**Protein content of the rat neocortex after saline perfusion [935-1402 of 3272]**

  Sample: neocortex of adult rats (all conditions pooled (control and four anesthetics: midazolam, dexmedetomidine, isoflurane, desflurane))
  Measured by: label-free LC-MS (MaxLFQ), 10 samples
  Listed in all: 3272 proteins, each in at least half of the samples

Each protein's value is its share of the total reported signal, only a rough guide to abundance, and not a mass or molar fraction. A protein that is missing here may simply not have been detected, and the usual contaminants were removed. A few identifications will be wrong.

gene	accession	protein	amount (ppm)
Rps7	P62083	Small ribosomal subunit protein eS7	120
Fabp7	P55051	Fatty acid-binding protein, brain	120
Ppp1r1b	Q6J4I0	Protein phosphatase 1 regulatory subunit 1B	120
Npm1	P13084	Nucleophosmin	120
H1-0	P43278	Histone H1.0	120
Hebp1	B4F7C7	Heme-binding protein 1	120
Rps19	P17074	Small ribosomal subunit protein eS19	120
Adap1	A0A0G2K7U5	ArfGAP with dual PH domains 1	120
Ctnna1	Q5U302	Catenin alpha-1	120
Camk1d	F1LVR4	calcium/calmodulin-dependent protein kinase	120
Sri	B0BNJ1	LOC683667 protein	120
Rpl10	Q6PDV7	Large ribosomal subunit protein uL16	120
Mtcl3	D4A0A1	MTCL family member 3	120
Cdh13	Q8R490	Cadherin-13	120
Ngef	Q5BKC9	Ephexin-1	120
Ndufb5	D4A565	NADH dehydrogenase [ubiquinone] 1 beta subcomplex subunit 5, mitochondrial	120
Scai	F1M3P6	Protein SCAI	120
Cdc37	Q63692	Hsp90 co-chaperone Cdc37	120
Acadl	P15650	Long-chain specific acyl-CoA dehydrogenase, mitochondrial	120
Camkk1	P97756	Calcium/calmodulin-dependent protein kinase kinase 1	120
Ube2o	F1M403	Ubiquitin-conjugating enzyme E2O	120
Rpl14	Q63507	Large ribosomal subunit protein eL14	110
Rogdi	Q4V7D2	Protein rogdi homolog	110
Acy1a	Q6AYS7	Aminoacylase-1A	110
Rps13	P62278	Small ribosomal subunit protein uS15	110
Calb2	P47728	Calretinin	110
Epm2aip1	F1M471	EPM2A interacting protein 1	110
Snx4	E9PU13	Sorting nexin 4	110
Madd	O08873	MAP kinase-activating death domain protein	110
Ak4	Q9WUS0	Adenylate kinase 4, mitochondrial	110
Mapk3	P21708	Mitogen-activated protein kinase 3	110
Cds2	Q91XU8	Phosphatidate cytidylyltransferase 2	110
Srgap3	F1M5M9	SLIT-ROBO Rho GTPase-activating protein 3	110
Arhgef2	Q5FVC2	Rho guanine nucleotide exchange factor 2	110
Rhog	Q32PX6	Rho-related GTP-binding protein RhoG	110
Bcat1	P54690	Branched-chain-amino-acid aminotransferase, cytosolic	110
Ak5	M0R7U1	Adenylate kinase isoenzyme 5	110
Vars1	Q04462	Valine--tRNA ligase	110
Nutf2	P61972	Nuclear transport factor 2	110
Elob	P62870	Elongin-B	110
Psmc3	Q63569	26S proteasome regulatory subunit 6A	110
Grn	P23785	Progranulin	110
Cracdl	D3ZBU7	CRACD like	110
Stmn2	P21818	Stathmin-2	110
Cbr1	P47727	Carbonyl reductase [NADPH] 1	110
Fkbp4	Q9QVC8	Peptidyl-prolyl cis-trans isomerase FKBP4	110
Psmd3	Q5U2S7		110
Etl4	M0R5H1	Enhancer trap locus 4	110
Nherf1	Q9JJ19	Na(+)/H(+) exchange regulatory cofactor NHE-RF1	110
Clic4	Q9Z0W7	Chloride intracellular channel protein 4	110
Slc27a1	P97849	Long-chain fatty acid transport protein 1	110
Wdr47	G3V9M3	WD repeat domain 47	110
Synpr	P22831	Synaptoporin	110
Psma3	P18422	Proteasome subunit alpha type-3	110
Kif1a	F1M4A4	Kinesin-like protein KIF1A	110
Purb	Q68A21	Transcriptional regulator protein Pur-beta	110
Gabra1	P62813	Gamma-aminobutyric acid receptor subunit alpha-1	110
Hgs	Q9JJ50	Hepatocyte growth factor-regulated tyrosine kinase substrate	110
Itih3	Q63416	Inter-alpha-trypsin inhibitor heavy chain H3	110
Ap3m2	P53678	AP-3 complex subunit mu-2	110
Cab39	A0A0G2JZH0	Calcium binding protein 39	110
Dpp10	Q6Q629	Inactive dipeptidyl peptidase 10	110
Rab1b	P10536	Ras-related protein Rab-1B	110
Mthfd1	P27653	C-1-tetrahydrofolate synthase, cytoplasmic	110
Rnh1	P29315	Ribonuclease inhibitor	110
Mt-nd4	P05508	NADH-ubiquinone oxidoreductase chain 4	110
Rpl13	P41123	Large ribosomal subunit protein eL13	110
Rpl18	P12001	Large ribosomal subunit protein eL18	110
Mrps36	M0R776		110
Mt-nd5	P11661	NADH-ubiquinone oxidoreductase chain 5	110
Osbpl1a	Q8K4M9	Oxysterol-binding protein-related protein 1	110
App	P08592	Amyloid-beta precursor protein	110
Actr1b	B2RYJ7	Beta-centractin	110
Ensa	P60841	Alpha-endosulfine	110
Macroh2a1	Q02874	Core histone macro-H2A.1	110
Agap2	Q8CGU4	Arf-GAP with GTPase, ANK repeat and PH domain-containing protein 2	110
Nt5dc3	D3ZAI6	5'-nucleotidase domain containing 3	110
Nap1l4	Q5U2Z3	Nucleosome assembly protein 1-like 4	110
Pa2g4	Q6AYD3	Proliferation-associated protein 2G4	110
Tprg1l	A8WCF8	Tumor protein p63-regulated gene 1-like protein	110
Brsk1	B2DD29	Serine/threonine-protein kinase BRSK1	110
Eloc	P83941	Elongin-C	110
Psma4	P21670	Proteasome subunit alpha type-4	100
Dnaja1	P63036	DnaJ homolog subfamily A member 1	100
Dhrs7	D4A0T8	Dehydrogenase/reductase 7	100
Hmox2	P23711	Heme oxygenase 2	100
Mpc2	P38718	Mitochondrial pyruvate carrier 2	100
Sgta	O70593	Small glutamine-rich tetratricopeptide repeat-containing protein alpha	100
Phactr1	P62024	Phosphatase and actin regulator 1	100
Fam49a	B0BN65		100
Kcna2	P63142	Potassium voltage-gated channel subfamily A member 2	100
Mt-nd1	P03889	NADH-ubiquinone oxidoreductase chain 1	100
Gng7	P43425	Guanine nucleotide-binding protein G(I)/G(S)/G(O) subunit gamma-7	100
Psmc2	Q63347	26S proteasome regulatory subunit 7	100
Hnrnpc	G3V9R8	Heterogeneous nuclear ribonucleoprotein C	100
Relch	D3ZJ01	RAB11-binding protein RELCH	100
Prkca	P05696	Protein kinase C alpha type	100
Apoo	M0R7G4	MICOS complex subunit	100
Psmb7	Q9JHW0	Proteasome subunit beta type-7	100
Akr7a2	Q8CG45	Aflatoxin B1 aldehyde reductase member 2	100
Ppib	P24368	Peptidyl-prolyl cis-trans isomerase B	100
Vat1	Q3MIE4	Synaptic vesicle membrane protein VAT-1 homolog	100
Rps12	P63324	Small ribosomal subunit protein eS12	100
Psmd7	D4AEH3	Proteasome 26S subunit, non-ATPase 7	100
Rps16	P62250	Small ribosomal subunit protein uS9	100
Dctn3	D4A1B8	Dynactin 3-like 1	100
Gripap1	Q9JHZ4	GRIP1-associated protein 1	100
Rpl17	P24049	Large ribosomal subunit protein uL22	100
Agl	D4AEH9	Glycogen debranching enzyme	100
Ctnnd1	D3ZZZ9	Catenin delta 1	100
Agk	D3Z9L0	Acylglycerol kinase, mitochondrial	100
Becn1	Q91XJ1	Beclin-1	100
Cdk5	Q03114	Cyclin-dependent kinase 5	100
Rps6	P62755	Small ribosomal subunit protein eS6	100
Dync1li2	Q62698	Cytoplasmic dynein 1 light intermediate chain 2	100
Lypla2	Q9QYL8	Acyl-protein thioesterase 2	100
Coro2b	F1LMV9	Coronin	100
Rps5	P24050	Small ribosomal subunit protein uS7	100
Shank1	Q9WV48	SH3 and multiple ankyrin repeat domains protein 1	100
Cops2	P61203	COP9 signalosome complex subunit 2	99
Pfas	D4AB17	Phosphoribosylformylglycinamidine synthase	99
Nans	B1WC26	N-acetylneuraminate-9-phosphate synthase	99
Tnik	A0A0G2K490	non-specific serine/threonine protein kinase	99
Mt-cyb	P00159	Cytochrome b	99
Fam162a	Q4QQV3	Protein FAM162A	99
Rpl23a	P62752	Large ribosomal subunit protein uL23	99
Ncs1	P62168	Neuronal calcium sensor 1	99
Cep170b	D4A1G8	Centrosomal protein 170B	99
Snx3	Q5U211	Sorting nexin-3	99
Sh3gl1	O35964	Endophilin-A2	98
Eif4b	Q5RKG9	Eukaryotic translation initiation factor 4B	98
Psmb1	P18421	Proteasome subunit beta type-1	98
Pex5l	Q925N3	PEX5-related protein	98
Cul3	B5DF89	Cullin-3	98
Ppa2	D4A830	inorganic diphosphatase	98
Por	P00388	NADPH--cytochrome P450 reductase	98
Hnrnpul2	D4ABT8	Heterogeneous nuclear ribonucleoprotein U-like 2	97
Gng13	G3V8Y0	G protein subunit gamma 13	97
Nrgn	Q04940	Neurogranin	97
Slc1a4	Q76GL9	Amino acid transporter	97
Cntn2	P22063	Contactin-2	96
Hydin	F1LSN6	Hydin, axonemal central pair apparatus protein	96
Prepl	Q5HZA6	Prolyl endopeptidase-like	96
Dars1	P15178	Aspartate--tRNA ligase, cytoplasmic	96
Gpr37l1	Q9QYC5	G-protein coupled receptor 37-like 1	96
Dynlrb1	P62628	Dynein light chain roadblock-type 1	96
Adk	Q64640	Adenosine kinase	96
G3bp2	Q6AY21	Ras GTPase-activating protein-binding protein 2	95
Ppp2r5e	A0A0G2JTA1	Serine/threonine-protein phosphatase 2A 56 kDa regulatory subunit	95
Adcy9	M0R5U4	Adenylate cyclase type 9	95
Folh1	P70627	Glutamate carboxypeptidase 2	95
Sec22b	Q4KM74	Vesicle-trafficking protein SEC22b	95
Rab5b	A1L1J8	small monomeric GTPase	95
Exoc8	O54924	Exocyst complex component 8	95
Rab35	Q5U316	Ras-related protein Rab-35	95
C2cd2l	Q5U2P5	RCG58016	94
Abcc3	O88563	ATP-binding cassette sub-family C member 3	94
Gabbr2	O88871	Gamma-aminobutyric acid type B receptor subunit 2	94
Arfgap1	Q62848	ADP-ribosylation factor GTPase-activating protein 1	94
Rab18	Q5EB77	Ras-related protein Rab-18	94
Stam	B5DF55	Signal transducing adaptor molecule	94
Picalm	O55012	Phosphatidylinositol-binding clathrin assembly protein	94
Snd1	Q66X93	Staphylococcal nuclease domain-containing protein 1	93
Pcsk1n	Q9QXU9	ProSAAS	93
Stx12	G3V7P1	Syntaxin-12	93
Rpl8	P62919	Large ribosomal subunit protein uL2	93
Lingo1	G3V881		93
Arpc5	Q4KLF8	Actin-related protein 2/3 complex subunit 5	92
Mtx2	Q5U1Z9	Metaxin 2	92
Prpsap2	O08618	Phosphoribosyl pyrophosphate synthase-associated protein 2	92
Pip4k2a	Q9R0I8	Phosphatidylinositol 5-phosphate 4-kinase type-2 alpha	92
Bri3bp	Q5U3Z5	Bri3 binding protein	92
Epha4	D3ZZK3	Receptor protein-tyrosine kinase	92
Gspt1	Q6AYD5	G1 to S phase transition 1	91
Myef2	D4AEI5	Myelin expression factor 2	91
Prkcd	P09215	Protein kinase C delta type	91
Rpl23	P62832	Large ribosomal subunit protein uL14	91
Gria1	P19490	Glutamate receptor 1	91
Eif3b	Q4G061	Eukaryotic translation initiation factor 3 subunit B	91
Scp2	P11915	Sterol carrier protein 2	91
Rps17	P04644	Small ribosomal subunit protein eS17	91
Ipo7	D4AE96	Importin 7	90
Mark2	O08679	Serine/threonine-protein kinase MARK2	90
Etfdh	Q6UPE1	Electron transfer flavoprotein-ubiquinone oxidoreductase, mitochondrial	90
Appl1	D3ZWA8	Adaptor protein, phosphotyrosine interacting with PH domain and leucine zipper 1	90
Nrxn3	Q07310	Neurexin-3	90
Adsl	D3ZW08	Adenylosuccinate lyase	90
Psmd13	B0BN93	26S proteasome non-ATPase regulatory subunit 13	90
Lrrc7	P70587	Leucine-rich repeat-containing protein 7	90
Uso1	P41542	General vesicular transport factor p115	90
Cox7a2l	D3ZYX8	Cytochrome c oxidase subunit 7A2-like, mitochondrial	90
Fah	P25093	Fumarylacetoacetase	90
Myo6	D4A5I9	Unconventional myosin-VI	89
Pck2	F1LQJ7	Phosphoenolpyruvate carboxykinase [GTP], mitochondrial	89
Rasgrf2	Q99JE4	Ras-specific guanine nucleotide-releasing factor 2	89
Trio	F1M0Z1	Triple functional domain protein	89
Ndufb6	D3ZZ21		89
Ubqln2	D4AA63	Ubiquilin 2	89
Cd59	P27274	CD59 glycoprotein	89
Get3	G3V9T7	ATPase Get3	88
GLTP	B0BNM9	Glycolipid transfer protein	88
Sar1a	Q6AY18	small monomeric GTPase	88
Nebl	A0A0G2JWS2	Nebulette	88
Rims1	Q9JIR4	Regulating synaptic membrane exocytosis protein 1	87
Ndufb11	D4A7L4	NADH dehydrogenase [ubiquinone] 1 beta subcomplex subunit 11, mitochondrial	87
Srsf1	D4A9L2	Serine/arginine-rich splicing factor 1	87
Cd200	P04218	OX-2 membrane glycoprotein	87
Uggt1	Q9JLA3	UDP-glucose:glycoprotein glucosyltransferase 1	87
Mapk10	P49187	Mitogen-activated protein kinase 10	87
Stxbp5	Q9WU70	Syntaxin-binding protein 5	87
Nckipsd	D3ZWX4	NCK interacting protein with SH3 domain	86
Eif3a	Q1JU68	Eukaryotic translation initiation factor 3 subunit A	86
Sugt1	B0BN85	Protein SGT1 homolog	86
LOC100361144	D4A4P3		86
Naxd	D4AAT7	ATP-dependent (S)-NAD(P)H-hydrate dehydratase	86
Aldh1b1	Q66HF8	Aldehyde dehydrogenase X, mitochondrial	86
Actr3b	F1LY09	Actin related protein 3B	86
Mars1	D3Z941	Methionine--tRNA ligase, cytoplasmic	86
Serbp1	Q6AXS5	SERPINE1 mRNA-binding protein 1	86
Sec23a	B5DFC3	Protein transport protein SEC23	86
Psmb3	P40112	Proteasome subunit beta type-3	86
Nceh1	B2GV54	Neutral cholesterol ester hydrolase 1	85
Unc13a	Q62768	Protein unc-13 homolog A	85
Uchl3	Q91Y78	Ubiquitin carboxyl-terminal hydrolase isozyme L3	85
Rpl12	P23358	Large ribosomal subunit protein uL11	85
Fis1	P84817	Mitochondrial fission 1 protein	85
Rap1gap	F1LV89	Rap1 GTPase-activating protein	85
Tbcb	Q1RP74	Tubulin-folding cofactor B	85
Eif4g1	D3ZU13	Eukaryotic translation initiation factor 4 gamma 1	84
Tardbp	I6L9G6		84
S100a13	D3ZTB5		84
Naxe	B0BNM1	NAD(P)H-hydrate epimerase	84
Tollip	A2RUW1	Toll-interacting protein	83
Sacm1l	Q9ES21	Phosphatidylinositol-3-phosphatase SAC1	83
Atox1	Q9WUC4	Copper transport protein ATOX1	83
Psmc1	P62193	26S proteasome regulatory subunit 4	83
Psmb2	P40307	Proteasome subunit beta type-2	83
Ptma	P06302	Prothymosin alpha	83
Nlgn3	Q62889	Neuroligin-3	83
Syn3	O70441	Synapsin-3	83
Snx2	B2RYP4	Sorting nexin-2	83
Pdk2	Q64536	[Pyruvate dehydrogenase (acetyl-transferring)] kinase isozyme 2, mitochondrial	83
Cyb5r1	Q5EB81	NADH-cytochrome b5 reductase 1	83
Ppm1a	P20650	Protein phosphatase 1A	83
Anxa7	Q6IRJ7	Annexin	83
Gstz1	P57113	Maleylacetoacetate isomerase	82
Sptbn4	A0A0G2K677	Spectrin, beta, non-erythrocytic 4	82
Tagln	P31232	Transgelin	82
Strn	P70483	Striatin	82
Sdhc	Q641Z9	Succinate dehydrogenase cytochrome b560 subunit, mitochondrial	81
Snx12	D4A719	Sorting nexin 12	81
Cdh2	Q9Z1Y3	Cadherin-2	81
Mtarc2	O88994	Mitochondrial amidoxime reducing component 2	81
Dtd1	B0K014	D-tyrosyl-tRNA(Tyr) deacylase	81
Ahnak	A0A0G2JU96	AHNAK nucleoprotein	81
Hp1bp3	Q6P747	Heterochromatin protein 1-binding protein 3	81
Enoph1	Q5PPH0	Enolase-phosphatase E1	81
Nf1	F1LM28	Neurofibromin	81
Erp44	Q5VLR5		81
Gps1	P97834	COP9 signalosome complex subunit 1	80
Pde1b	Q01066	Dual specificity calcium/calmodulin-dependent 3',5'-cyclic nucleotide phosphodiesterase 1B	80
Rps23	P62268	Small ribosomal subunit protein uS12	80
Psip1	Q812D1	PC4 and SFRS1-interacting protein	80
Psmd12	Q5XIC6	26S proteasome non-ATPase regulatory subunit 12	80
Nap1l1	Q9Z2G8	Nucleosome assembly protein 1-like 1	80
Mpst	P97532	3-mercaptopyruvate sulfurtransferase	80
Chmp4b	M0RCH6	Charged multivesicular body protein 4B	80
Syncrip	Q7TP47	Heterogeneous nuclear ribonucleoprotein Q	80
Gsk3b	P18266	Glycogen synthase kinase-3 beta	79
Rps14	P13471	Small ribosomal subunit protein uS11	79
Aldh4a1	P0C2X9	Delta-1-pyrroline-5-carboxylate dehydrogenase, mitochondrial	79
Capza1	B2GUZ5	F-actin-capping protein subunit alpha-1	79
Acp1	P41498	Low molecular weight phosphotyrosine protein phosphatase	79
Cspg5	Q9ERQ6	Chondroitin sulfate proteoglycan 5	79
Slc2a1	P11167	Solute carrier family 2, facilitated glucose transporter member 1	79
Capns1	Q64537	Calpain small subunit 1	78
Psmb4	P34067	Proteasome subunit beta type-4	78
Phpt1	D3ZP47		78
Gstt3	D3Z8I7		78
Hnrnpab	Q9QX80	Heterogeneous nuclear ribonucleoprotein A/B	78
Rpl27	P61354	Large ribosomal subunit protein eL27	78
Farp1	F1LYQ8	FERM, ARHGEF and pleckstrin domain-containing protein 1	78
Khsrp	Q99PF5	Far upstream element-binding protein 2	78
Rpl26	P12749	Large ribosomal subunit protein uL24	78
Slc24a2	O54701	Sodium/potassium/calcium exchanger 2	78
Cops3	Q68FW9	COP9 signalosome complex subunit 3	78
Timm9	Q9WV97	Mitochondrial import inner membrane translocase subunit Tim9	78
Sptb	A0A140UHX6	Spectrin beta chain	78
Mcu	A0A0G2K059	Calcium uniporter protein	77
Olfm1	Q62609	Noelin	77
Dync1i2	Q62871	Cytoplasmic dynein 1 intermediate chain 2	77
Strap	Q5XIG8	Serine-threonine kinase receptor-associated protein	77
Acp6	Q4FZU0	Acid phosphatase 6, lysophosphatidic	76
Ndrg1	Q6JE36	Protein NDRG1	76
Arrb1	P29066	Beta-arrestin-1	76
Tpd52	A0A0G2K865	Tumor protein D52	76
Inpp4a	Q62784	Inositol polyphosphate-4-phosphatase type I A	76
Arhgap44	F1LQX4	Rho GTPase-activating protein 44	76
Cnksr2	Q9Z1T4	Connector enhancer of kinase suppressor of ras 2	76
Gucy1b1	P20595	Guanylate cyclase soluble subunit beta-1	76
Tomm34	Q3KRD5	Mitochondrial import receptor subunit TOM34	76
Rpl28	P17702	Large ribosomal subunit protein eL28	76
Srrm1	B2RYB3	Serine/arginine repetitive matrix protein 1	75
Clu	P05371	Clusterin	75
Nudt2	Q6PEC0	Bis(5'-nucleosyl)-tetraphosphatase [asymmetrical]	75
Cacybp	Q6AYK6	Calcyclin-binding protein	75
Btbd8	D4A0X3	BTB/POZ domain-containing protein 8	75
Fkbp2	D3ZZR9	Peptidyl-prolyl cis-trans isomerase	75
Vat1l	M0R3N4	Vesicle amine transport 1-like	75
Rpn2	P25235	Dolichyl-diphosphooligosaccharide--protein glycosyltransferase subunit 2	75
Gad1	P18088	Glutamate decarboxylase 1	75
Prxl2a	Q6AXX6	Peroxiredoxin-like 2A	74
Psmd6	Q6PCT9	26S proteasome non-ATPase regulatory subunit 6	74
Copa	G3V6T1	Coatomer subunit alpha	74
Csnk2a2	B4F7A9	Casein kinase II subunit alpha	74
Rabggta	Q08602	Geranylgeranyl transferase type-2 subunit alpha	74
Elavl4	O09032	ELAV-like protein 4	74
Gna11	Q9JID2	Guanine nucleotide-binding protein subunit alpha-11	74
Ubqln1	A0A140TAI1	Ubiquilin 1	73
Slc44a1	Q8VII6	Choline transporter-like protein 1	73
Rps28	P62859	Small ribosomal subunit protein eS28	73
Iars1	F1LS86	Isoleucine--tRNA ligase, cytoplasmic	73
Tpd52l2	Q6PCT3	Tumor protein D54	72
Ndufv3	G3V644	NADH:ubiquinone oxidoreductase subunit V3	72
Pde1a	A0A0G2JZX9	Phosphodiesterase	72
Txnrd1	O89049	Thioredoxin reductase 1, cytoplasmic	72
Adam23	D3ZT36	ADAM metallopeptidase domain 23	72
Tecr	Q64232	Very-long-chain enoyl-CoA reductase	72
Adgrl1	O88917	Adhesion G protein-coupled receptor L1	72
Hacd3	D4ABI7	Very-long-chain (3R)-3-hydroxyacyl-CoA dehydratase	71
Ehd1	Q641Z6	EH domain-containing protein 1	71
Rps15a	P62246	Small ribosomal subunit protein uS8	71
Copb1	P23514	Coatomer subunit beta	71
Cul5	Q9JJ31	Cullin-5	71
Cox7b	P80431	Cytochrome c oxidase subunit 7B, mitochondrial	71
Wbp2	Q8R478	WW domain-binding protein 2	71
Ptgr2	Q5BK81	Prostaglandin reductase 2	70
Fnbp1	Q8R511	Formin-binding protein 1	70
Snx5	B1H267	Sorting nexin-5	70
Dgkb	P49621	Diacylglycerol kinase beta	70
Asap1	Q1AAU6	Arf-GAP with SH3 domain, ANK repeat and PH domain-containing protein 1	70
Rpl32	P62912	Large ribosomal subunit protein eL32	70
Pepd	Q5I0D7	Xaa-Pro dipeptidase	69
Eif4a1	Q6P3V8	RNA helicase	69
Pcca	A0A0G2K401	Propionyl-CoA carboxylase alpha chain, mitochondrial	69
Slc15a2	Q63424	Solute carrier family 15 member 2	69
Pdk3	B5DFI9		69
Hint2	D4AB01	Histidine triad nucleotide binding protein 2	69
Mlf2	D3ZPN3	Myeloid leukemia factor 2	69
Akap12	Q5QD51	A-kinase anchor protein 12	68
Rps20	P60868	Small ribosomal subunit protein uS10	68
Hars1	Q4QQV4	Histidine--tRNA ligase, cytoplasmic	68
Rps25	P62853	Small ribosomal subunit protein eS25	68
Dbt	B2GV15	Dihydrolipoamide acetyltransferase component of pyruvate dehydrogenase complex	68
Bcap31	Q6AY58		68
Sult4a1	P63047	Sulfotransferase 4A1	68
Oga	Q8VIJ5	Protein O-GlcNAcase	68
Dst	D3ZC56	Dystonin	68
Pip4k2b	O88377	Phosphatidylinositol 5-phosphate 4-kinase type-2 beta	68
Gng5	P63219	Guanine nucleotide-binding protein G(I)/G(S)/G(O) subunit gamma-5	67
Mff	Q4KM98	Mitochondrial fission factor	67
Chl1	M0RC17	Neural cell adhesion molecule L1-like protein	67
Ppp1r2	P50411	Protein phosphatase inhibitor 2	67
Arl3	P37996	ADP-ribosylation factor-like protein 3	67
Vamp1	Q63666	Vesicle-associated membrane protein 1	67
Cnn3	P37397	Calponin-3	67
Bdh1	P29147	D-beta-hydroxybutyrate dehydrogenase, mitochondrial	67
Pspc1	Q4KLH4	Paraspeckle component 1	67
Ndufb1	P0DN35	NADH dehydrogenase [ubiquinone] 1 beta subcomplex subunit 1	67
Iqsec2	A0A0G2JZX5	IQ motif and Sec7 domain ArfGEF 2	67
Srsf7	D4A720	Serine/arginine-rich splicing factor 7	67
Mtch1	B0BN30	Mitochondrial carrier homolog 1	67
A0A0G2K8Q8	A0A0G2K8Q8		67
Huwe1	A0A0G2JVW5	HECT, UBA and WWE domain containing E3 ubiquitin protein ligase 1	66
Ubr4	Q2TL32	E3 ubiquitin-protein ligase UBR4	66
Rab6b	A0A0G2JT78	Ras-related protein Rab-6B	66
Crk	Q63768	Adapter molecule crk	66
Anxa11	Q5XI77	Annexin	66
Abhd12	Q6AYT7	Lysophosphatidylserine lipase ABHD12	66
Plcl1	Q62688	Inactive phospholipase C-like protein 1	66
Gabrb2	P63138	Gamma-aminobutyric acid receptor subunit beta-2	66
Rab3b	Q63941	Ras-related protein Rab-3B	66
Zwint	Q8VIL3	Outer kinetochore KNL1 complex subunit ZWINT	66
Fmnl2	A0A0G2K132	Formin-like 2	66
Tomm40	Q75Q40	Mitochondrial import receptor subunit TOM40 homolog	66
Aifm1	Q9JM53	Apoptosis-inducing factor 1, mitochondrial	65
Scn2b	P54900	Sodium channel regulatory subunit beta-2	65
Plpp3	P97544	Phospholipid phosphatase 3	65
Anlnl1	M0R9N8	Anillin	65
Fbxl16	Q5MJ12	F-box/LRR-repeat protein 16	65
Rars1	P40329	Arginine--tRNA ligase, cytoplasmic	65
Cdc42bpb	Q7TT49	Serine/threonine-protein kinase MRCK beta	65
Celf2	Q792H5	CUGBP Elav-like family member 2	65
Timm13	P62076	Mitochondrial import inner membrane translocase subunit Tim13	65
Rab5a	M0RC99	Ras-related protein Rab-5A	65
Arhgef7	O55043	Rho guanine nucleotide exchange factor 7	65
Naca	M0R9L0	Nascent polypeptide associated complex subunit alpha	65
Sh3gl3	O35180	Endophilin-A3	65
Ptprs	Q64605	Receptor-type tyrosine-protein phosphatase S	64
Sub1	Q63396	Activated RNA polymerase II transcriptional coactivator p15	64
Cdc42bpa	O54874	Serine/threonine-protein kinase MRCK alpha	64
Nmt1	Q8K1Q0	Glycylpeptide N-tetradecanoyltransferase 1	64
Pgls	P85971	6-phosphogluconolactonase	64
Acyp2	P35745	Acylphosphatase-2	64
Rpl11	P62914	Large ribosomal subunit protein uL5	64
Ube2d3	P61078	Ubiquitin-conjugating enzyme E2 D3	64
Ap1m1	Q32Q06	AP-1 complex subunit mu-1	64
Fxyd6	Q91XV6	FXYD domain-containing ion transport regulator 6	64
Rplp1	P19944	Large ribosomal subunit protein P1	64
Plxna1	D3Z981		64
Rab3gap2	Q5U1Z0	Rab3 GTPase-activating protein non-catalytic subunit	63
Rpl9	P17077	Large ribosomal subunit protein uL6	63
Syt7	Q62747	Synaptotagmin-7	63
Stk39	O88506	STE20/SPS1-related proline-alanine-rich protein kinase	63
Lgals1	P11762	Galectin-1	63
Lmnb2	D3ZLC1	Lamin B2	63
Acaa2	P13437	3-ketoacyl-CoA thiolase, mitochondrial	63
Sirt5	Q68FX9	NAD-dependent protein deacylase sirtuin-5, mitochondrial	63
Fgf12	P61150	Fibroblast growth factor 12	63
Eif5	Q07205	Eukaryotic translation initiation factor 5	62
Lhpp	Q5I0D5	Phospholysine phosphohistidine inorganic pyrophosphate phosphatase	62
Slk	G3V7I8	non-specific serine/threonine protein kinase	62
Slc25a1	P32089	Tricarboxylate transport protein, mitochondrial	62
Snph	B5DF41	Syntaphilin	62
Rida	P52759	2-iminobutanoate/2-iminopropanoate deaminase	62
Sumo2	P61959	Small ubiquitin-related modifier 2	62
Palm2	A0A096MIZ1		62
Cyp46a1	F7EN52	Cyp46a1 protein	62
Cops6	D3ZI16	COP9 signalosome complex subunit 6	62
Rtraf	F7EMB2	RNA transcription, translation and transport factor protein	62
Rpl21	P20280	Large ribosomal subunit protein eL21	62
Vps45	O08700	Vacuolar protein sorting-associated protein 45	62
Kras	P08644	GTPase KRas	62
Usp7	Q4VSI4	Ubiquitin carboxyl-terminal hydrolase 7	61
Srsf3	Q0ZFS8	Serine/arginine-rich splicing factor 3	61
Lars1	Q5PPJ6	Leucine--tRNA ligase, cytoplasmic	61
Hnrnph2	Q6AY09	Heterogeneous nuclear ribonucleoprotein H2	61
Mink1	F1LN69	non-specific serine/threonine protein kinase	61
Rpl24	P83732	Large ribosomal subunit protein eL24	61
Dlgap3	P97838	Disks large-associated protein 3	61
Tars1	Q5XHY5	Threonine--tRNA ligase 1, cytoplasmic	60
Scg2	P10362	Secretogranin-2	60
Blvra	Q6AZ33	Biliverdin reductase A	60
Dlgap2	P97837	Disks large-associated protein 2	60
Cul2	A0A0G2K761	Cullin 2	60
Numbl	A1L1I3	Numb-like protein	60
Padi2	P20717	Protein-arginine deiminase type-2	60
Agap3	A0A0G2JZ83	ArfGAP with GTPase domain, ankyrin repeat and PH domain 3	60
Golga3	D3ZLD5	Golgin A3	60
Cacna2d3	Q8CFG5	Voltage-dependent calcium channel subunit alpha-2/delta-3	60
Prkaca	P27791	cAMP-dependent protein kinase catalytic subunit alpha	60
Pitpnm1	Q5U2N3	Membrane-associated phosphatidylinositol transfer protein 1	60
Dctn4	Q9QUR2	Dynactin subunit 4	60
Tln1	G3V852	Talin 1	60
Atad3a	Q3KRE0	ATPase family AAA domain-containing protein 3A	59
Ptms	P04550	Parathymosin	59
Suclg2	F1LPV8	Succinyl-CoA ligase subunit beta	59
Snx27	Q8K4V4	Sorting nexin-27	59
Csde1	P18395	Cold shock domain-containing protein E1	59
Timm8a	Q9WVA1	Mitochondrial import inner membrane translocase subunit Tim8 A	59
Rpl31	P62902	Large ribosomal subunit protein eL31	59
Gmps	Q4V7C6	GMP synthase [glutamine-hydrolyzing]	59
Camkk2	O88831	Calcium/calmodulin-dependent protein kinase kinase 2	59
Cul1	B1WBY1	Cullin-1	59
Rab4b	P51146	Ras-related protein Rab-4B	59
Hnrnpul1	D4A962	Heterogeneous nuclear ribonucleoprotein U-like 1	59
Lxn	Q64361	Latexin	59
Sik3	M0RD40	Serine/threonine-protein kinase SIK3	59